# TG 18:0_18:2_22:4

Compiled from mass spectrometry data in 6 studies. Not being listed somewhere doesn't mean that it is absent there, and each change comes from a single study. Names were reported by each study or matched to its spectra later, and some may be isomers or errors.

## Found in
* bone (Homo sapiens); 1 study
* U2OS cells (Homo sapiens); 1 study
* liver (Mus musculus); 1 study
* retina (Mus musculus); 1 study
* blood serum (Mus musculus); 1 study
* pancreatic tumor cancer cells (Mus musculus); 1 study

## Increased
* human U2OS osteosarcoma cells expressing Dmr-PERK; dimerizer (8 h) vs untreated: 1.8× (n=3)
* human U2OS osteosarcoma cells expressing Dmr-PERK; dimerizer (24 h) vs untreated: 3.3× (n=3)